Proteome of Myo5a wild-type mouse mIMCD3 collecting duct cells (1 to 342 of 5484)

These are mouse inner medullary collecting duct cells (mIMCD3) with intact Myo5a. Myo5a is an actin-based motor that is needed to deliver the pre-ciliary vesicle to the mother centriole, so these cells can form a primary cilium. In this population only a minority of cells are ciliated at a given time. Whole cells were lysed in urea and analysed by label-free data-independent acquisition.

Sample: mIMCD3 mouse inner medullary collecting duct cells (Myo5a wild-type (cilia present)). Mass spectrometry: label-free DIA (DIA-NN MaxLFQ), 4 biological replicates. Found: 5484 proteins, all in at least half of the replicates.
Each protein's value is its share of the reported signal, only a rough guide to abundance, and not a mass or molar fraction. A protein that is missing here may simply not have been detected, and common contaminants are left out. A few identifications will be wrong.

| symbol | protein id | share (%) |
| --- | --- | --- |
| H2ac15 | Q8CGP7 | 7.9 |
| Actb/Actg1 | P60710 | 1.9 |
| Eef1a1 | P10126 | 1.9 |
| H2bc3 | Q64475 | 1.8 |
| Gapdh | P16858 | 1.3 |
| H4c1 | P62806 | 0.95 |
| Hspa5 | P20029 | 0.67 |
| Hspa8 | P63017 | 0.62 |
| Hsp90b1 | P08113 | 0.62 |
| Hspe1 | Q64433 | 0.56 |
| Ywhag | P61982 | 0.53 |
| Hsp90aa1 | P07901 | 0.51 |
| Tubb5 | P99024 | 0.51 |
| Hsp90ab1 | P11499 | 0.5 |
| Atp5f1b | P56480 | 0.45 |
| Tuba1c | P68373 | 0.45 |
| Eif4a1 | P60843 | 0.44 |
| Shmt2 | Q9CZN7 | 0.43 |
| Atp5f1a | Q03265 | 0.43 |
| Mdh2 | P08249 | 0.42 |
| Npm1 | Q61937 | 0.41 |
| Cfl1 | P18760 | 0.39 |
| Ran | P62827 | 0.39 |
| Rps21 | Q9CQR2 | 0.39 |
| Lgals1 | P16045 | 0.38 |
| Rps25 | P62852 | 0.38 |
| Srsf6 | Q3TWW8 | 0.37 |
| Ywhaz | P63101 | 0.34 |
| Hspd1 | P63038 | 0.34 |
| Eef2 | P58252 | 0.34 |
| Rpsa | P14206 | 0.34 |
| Krt8 | P11679 | 0.34 |
| Rpl27a | P14115 | 0.34 |
| Hnrnpab | Q99020 | 0.33 |
| Tpm1 | P58771 | 0.32 |
| Hnrnpf | Q9Z2X1 | 0.32 |
| Krt18 | P05784 | 0.31 |
| Krt7 | Q9DCV7 | 0.31 |
| Pkm | P52480 | 0.3 |
| Sfpq | Q8VIJ6 | 0.29 |
| H2az1/H2az2 | P0C0S6 | 0.29 |
| Ncl | P09405 | 0.28 |
| Vim | P20152 | 0.28 |
| Rpl6 | P47911 | 0.28 |
| Srsf3 | P84104 | 0.27 |
| Pdia3 | P27773 | 0.27 |
| Phgdh | Q61753 | 0.27 |
| Rpl8 | P62918 | 0.26 |
| Ldha | P06151 | 0.25 |
| Eef1b | O70251 | 0.25 |
| Rpl15 | Q9CZM2 | 0.25 |
| Ddx39a | Q8VDW0 | 0.25 |
| Nme2 | Q01768 | 0.23 |
| Hspb1 | P14602 | 0.23 |
| Rpl7 | P14148 | 0.23 |
| Hnrnpu | Q8VEK3 | 0.23 |
| Rps27 | Q6ZWU9 | 0.23 |
| Rps9 | Q6ZWN5 | 0.22 |
| Hnrnpa2b1 | O88569 | 0.22 |
| Pcbp1 | P60335 | 0.22 |
| Rps18 | P62270 | 0.22 |
| Eef1d | P57776 | 0.22 |
| Rpl36 | P47964 | 0.22 |
| Psap | Q61207 | 0.22 |
| Calr | P14211 | 0.21 |
| Rpl18 | P35980 | 0.21 |
| Hist2h2aa1 | Q6GSS7 | 0.21 |
| Cs | Q9CZU6 | 0.2 |
| Rpl31 | P62900 | 0.2 |
| Tpi1 | P17751 | 0.19 |
| Hspa9 | P38647 | 0.19 |
| Rps4x | P62702 | 0.19 |
| Rpl27 | P61358 | 0.19 |
| S100a11 | P50543 | 0.19 |
| Pa2g4 | P50580 | 0.19 |
| Hnrnpa1 | P49312 | 0.19 |
| H1-4 | P43274 | 0.19 |
| Rplp2 | P99027 | 0.19 |
| Rps13 | P62301 | 0.18 |
| Rpl36a | P83882 | 0.18 |
| P4hb | P09103 | 0.18 |
| Fau | P62862 | 0.18 |
| Pfn1 | P62962 | 0.18 |
| Cct8 | P42932 | 0.18 |
| Rpl10 | Q6ZWV3 | 0.17 |
| Myh9 | Q8VDD5 | 0.17 |
| Lmnb1 | P14733 | 0.17 |
| Eef1g | Q9D8N0 | 0.17 |
| Anxa2 | P07356 | 0.17 |
| Ptbp1 | P17225 | 0.17 |
| Prdx1 | P35700 | 0.17 |
| Tagln2 | Q9WVA4 | 0.17 |
| Rps20 | P60867 | 0.16 |
| Ppia | P17742 | 0.16 |
| H1-2 | P15864 | 0.16 |
| Krt19 | P19001 | 0.16 |
| Rpl4 | Q9D8E6 | 0.16 |
| Ptges3 | Q9R0Q7 | 0.16 |
| Rps2 | P25444 | 0.16 |
| Slc25a5 | P51881 | 0.16 |
| Hnrnpm | Q9D0E1 | 0.16 |
| Rack1 | P68040 | 0.16 |
| Magoh/Magohb | P61327 | 0.16 |
| Prdx4 | O08807 | 0.15 |
| Rpl11 | Q9CXW4 | 0.15 |
| Rps3a | P97351 | 0.15 |
| Rplp0 | P14869 | 0.15 |
| Ctsd | P18242 | 0.15 |
| Gstp1 | P19157 | 0.15 |
| Rpl12 | P35979 | 0.15 |
| Rtn4 | Q99P72 | 0.15 |
| Hnrnpk | P61979 | 0.15 |
| Anxa3 | O35639 | 0.15 |
| Dnttip2 | Q8R2M2 | 0.14 |
| Pgk1 | P09411 | 0.14 |
| Lmna | P48678 | 0.14 |
| Rps12 | P63323 | 0.14 |
| Tkt | P40142 | 0.14 |
| Pcbp2 | Q61990 | 0.14 |
| Myl6 | Q60605 | 0.14 |
| Srsf7 | Q8BL97 | 0.14 |
| Stip1 | Q60864 | 0.13 |
| Got2 | P05202 | 0.13 |
| Prdx3 | P20108 | 0.13 |
| Ddx5 | Q61656 | 0.13 |
| Hnrnph1 | O35737 | 0.13 |
| Rpl19 | P84099 | 0.13 |
| Snrpf | P62307 | 0.13 |
| Rpl13 | P47963 | 0.13 |
| Rpl35a | O55142 | 0.12 |
| Sod1 | P08228 | 0.12 |
| Prkcsh | O08795 | 0.12 |
| Fam234a | Q8C0Z1 | 0.12 |
| Rpl7a | P12970 | 0.12 |
| Rpl34 | Q9D1R9 | 0.12 |
| Ppp2r1a | Q76MZ3 | 0.12 |
| Rps6 | P62754 | 0.12 |
| Rpl30 | P62889 | 0.12 |
| Ywhae | P62259 | 0.12 |
| Rps17 | P63276 | 0.12 |
| Psmc2 | P46471 | 0.12 |
| Snrpd3 | P62320 | 0.11 |
| Rpl5 | P47962 | 0.11 |
| Rpl21 | O09167 | 0.11 |
| Khsrp | Q3U0V1 | 0.11 |
| Tcp1 | P11983 | 0.11 |
| Anxa1 | P10107 | 0.11 |
| Rpl14 | Q9CR57 | 0.11 |
| Rpl3 | P27659 | 0.11 |
| Atp1a1 | Q8VDN2 | 0.11 |
| Phb1 | P67778 | 0.11 |
| Hnrnpl | Q8R081 | 0.11 |
| Prdx5 | P99029 | 0.11 |
| Banf1 | O54962 | 0.11 |
| Rps15a | P62245 | 0.11 |
| Snrpe | P62305 | 0.11 |
| Msn | P26041 | 0.11 |
| Pgam1 | Q9DBJ1 | 0.11 |
| Rps8 | P62242 | 0.11 |
| Prdx6 | O08709 | 0.11 |
| Prdx2 | Q61171 | 0.11 |
| Pcna | P17918 | 0.11 |
| Cct4 | P80315 | 0.11 |
| Rps3 | P62908 | 0.11 |
| Hmgb1 | P63158 | 0.1 |
| Rpl23 | P62830 | 0.1 |
| Prpf19 | Q99KP6 | 0.1 |
| Flnb | Q80X90 | 0.1 |
| H1-5 | P43276 | 0.1 |
| Hnrnpc | Q9Z204 | 0.1 |
| Rbbp7 | Q60973 | 0.1 |
| Psat1 | Q99K85 | 0.1 |
| Cltc | Q68FD5 | 0.1 |
| Aldh18a1 | Q9Z110 | 0.1 |
| Gnb2 | P62880 | 0.1 |
| Snrpd1 | P62315 | 0.099 |
| Pck2 | Q8BH04 | 0.098 |
| Rps5 | P97461 | 0.097 |
| Cct5 | P80316 | 0.097 |
| Ranbp1 | P34022 | 0.097 |
| Rnps1 | Q99M28 | 0.096 |
| Slc25a3 | Q8VEM8 | 0.096 |
| Rps28 | P62858 | 0.096 |
| Fbl | P35550 | 0.095 |
| Ak2 | Q9WTP6 | 0.095 |
| Calu | O35887 | 0.095 |
| Kif5b | Q61768 | 0.093 |
| Tuba4a | P68368 | 0.093 |
| Snrpb | P27048 | 0.093 |
| Pabpc1 | P29341 | 0.092 |
| H1-0 | P10922 | 0.092 |
| Hnrnpa3 | Q8BG05 | 0.091 |
| Aldoa | P05064 | 0.091 |
| Rbm3 | O89086 | 0.09 |
| Fxr1 | Q61584 | 0.088 |
| Eif4b | Q8BGD9 | 0.088 |
| Snrpd2 | P62317 | 0.087 |
| Slc3a2 | P10852 | 0.087 |
| Dld | O08749 | 0.087 |
| Rab11b | P46638 | 0.086 |
| Rpl10a | P53026 | 0.085 |
| Pdia6 | Q922R8 | 0.085 |
| Yes1 | Q04736 | 0.085 |
| Nono | Q99K48 | 0.085 |
| Arpc4 | P59999 | 0.084 |
| Eif6 | O55135 | 0.084 |
| Ywhaq | P68254 | 0.084 |
| Ganab | Q8BHN3 | 0.083 |
| Ybx1 | P62960 | 0.083 |
| Uqcrc1 | Q9CZ13 | 0.083 |
| Phb2 | O35129 | 0.082 |
| Eno1 | P17182 | 0.082 |
| Rps10 | P63325 | 0.082 |
| Rpl17 | Q9CPR4 | 0.081 |
| Capza1 | P47753 | 0.081 |
| Idh2 | P54071 | 0.08 |
| Rps16 | P14131 | 0.079 |
| Gsto1 | O09131 | 0.079 |
| Gstm1 | P10649 | 0.078 |
| Wdr1 | O88342 | 0.078 |
| Srsf1 | Q6PDM2 | 0.078 |
| Rps29 | P62274 | 0.078 |
| Aco2 | Q99KI0 | 0.077 |
| Anp32a | O35381 | 0.077 |
| Itgb1 | P09055 | 0.077 |
| Ruvbl2 | Q9WTM5 | 0.077 |
| Eif4a3 | Q91VC3 | 0.076 |
| Txn | P10639 | 0.076 |
| Sars1 | P26638 | 0.076 |
| Fkbp4 | P30416 | 0.076 |
| Lasp1 | Q61792 | 0.075 |
| Trim28 | Q62318 | 0.074 |
| Cct6a | P80317 | 0.074 |
| St13 | Q99L47 | 0.074 |
| Acadl | P51174 | 0.074 |
| Macroh2a1 | Q9QZQ8 | 0.074 |
| Mcm6 | P97311 | 0.074 |
| Gnai2 | P08752 | 0.073 |
| Akr1b1 | P45376 | 0.072 |
| Fn1 | P11276 | 0.072 |
| Cct3 | P80318 | 0.072 |
| Mcm2 | P97310 | 0.072 |
| Cct2 | P80314 | 0.071 |
| Vcp | Q01853 | 0.07 |
| Psma1 | Q9R1P4 | 0.07 |
| Dnaja2 | Q9QYJ0 | 0.07 |
| Psmb6 | Q60692 | 0.07 |
| Ndufa4 | Q62425 | 0.07 |
| Ppib | P24369 | 0.07 |
| Slc25a4 | P48962 | 0.069 |
| Cryab | P23927 | 0.069 |
| Tufm | Q8BFR5 | 0.069 |
| Plec | Q9QXS1 | 0.068 |
| Eif4e | P63073 | 0.068 |
| Mdh1 | P14152 | 0.068 |
| Arpc3 | Q9JM76 | 0.068 |
| Mcm7 | Q61881 | 0.068 |
| Tardbp | Q921F2 | 0.067 |
| Flna | Q8BTM8 | 0.067 |
| Anxa5 | P48036 | 0.067 |
| Rpl18a | P62717 | 0.066 |
| Cct7 | P80313 | 0.065 |
| Dars1 | Q922B2 | 0.065 |
| Myl12b | Q3THE2 | 0.065 |
| Rpl28 | P41105 | 0.065 |
| Rps19 | Q9CZX8 | 0.065 |
| Ahcy | P50247 | 0.064 |
| Bub3 | Q9WVA3 | 0.064 |
| Mcm4 | P49717 | 0.063 |
| Stmn1 | P54227 | 0.063 |
| Mcm3 | P25206 | 0.063 |
| Eif2s3x | Q9Z0N1 | 0.063 |
| Cbx1 | P83917 | 0.063 |
| Asns | Q61024 | 0.062 |
| Psmd11 | Q8BG32 | 0.062 |
| G3bp2 | P97379 | 0.062 |
| Nasp | Q99MD9 | 0.062 |
| Sarnp | Q9D1J3 | 0.062 |
| Ezr | P26040 | 0.062 |
| Srrm2 | Q8BTI8 | 0.061 |
| Nes | Q6P5H2 | 0.061 |
| Psma6 | Q9QUM9 | 0.061 |
| Kpnb1 | P70168 | 0.061 |
| Clic1 | Q9Z1Q5 | 0.061 |
| Rap1b | Q99JI6 | 0.061 |
| Cdc42 | P60766 | 0.06 |
| Dkc1 | Q9ESX5 | 0.06 |
| Nolc1 | E9Q5C9 | 0.06 |
| Arhgdia | Q99PT1 | 0.06 |
| Set | Q9EQU5 | 0.06 |
| Rps11 | P62281 | 0.06 |
| Snd1 | Q78PY7 | 0.06 |
| Fubp1 | Q91WJ8 | 0.06 |
| Rpl32 | P62911 | 0.059 |
| Arpc5 | Q9CPW4 | 0.059 |
| Tpm3 | P21107 | 0.058 |
| Matr3 | Q8K310 | 0.058 |
| Eprs1 | Q8CGC7 | 0.058 |
| U2af1 | Q9D883 | 0.058 |
| Puf60 | Q3UEB3 | 0.058 |
| Basp1 | Q91XV3 | 0.057 |
| Psmc1 | P62192 | 0.057 |
| Kars1 | Q99MN1 | 0.057 |
| Suclg1 | Q9WUM5 | 0.057 |
| Tpm4 | Q6IRU2 | 0.057 |
| Trap1 | Q9CQN1 | 0.057 |
| Cttn | Q60598 | 0.057 |
| Dlat | Q8BMF4 | 0.057 |
| Arpc2 | Q9CVB6 | 0.056 |
| Sumo1 | P63166 | 0.056 |
| Hnrnpd | Q60668 | 0.056 |
| Cox4i1 | P19783 | 0.056 |
| Paics | Q9DCL9 | 0.056 |
| Cdk1 | P11440 | 0.056 |
| Ogdh | Q60597 | 0.056 |
| Tmpo | Q61033 | 0.056 |
| Ube2n | P61089 | 0.055 |
| Atp5if1 | O35143 | 0.055 |
| Itga3 | Q62470 | 0.055 |
| Impdh2 | P24547 | 0.054 |
| Bsg | P18572 | 0.054 |
| Rbm14 | Q8C2Q3 | 0.054 |
| Atp5po | Q9DB20 | 0.054 |
| Chchd2 | Q9D1L0 | 0.053 |
| Dhx9 | O70133 | 0.053 |
| Fh | P97807 | 0.053 |
| Rpl37a | P61514 | 0.053 |
| Gnb1 | P62874 | 0.053 |
| Vdac1 | Q60932 | 0.053 |
| Atp5f1e | P56382 | 0.053 |
| Etfb | Q9DCW4 | 0.052 |
| Cse1l | Q9ERK4 | 0.052 |
| Rpl22 | P67984 | 0.052 |
| Srsf2 | Q62093 | 0.052 |
| Pebp1 | P70296 | 0.051 |
| Elavl1 | P70372 | 0.051 |
| Ube2v2 | Q9D2M8 | 0.051 |
| Psma5 | Q9Z2U1 | 0.051 |
| Tubb2b | Q9CWF2 | 0.051 |
| Atp5pf | P97450 | 0.051 |
| Glud1 | P26443 | 0.05 |
| Atic | Q9CWJ9 | 0.05 |

Histones, actin, Eef1a1, Gapdh and heat shock proteins dominate, which is typical of a cultured cell proteome. The simple-epithelial keratins 7, 8 and 18 rank high alongside vimentin, in keeping with the cells' collecting duct origin.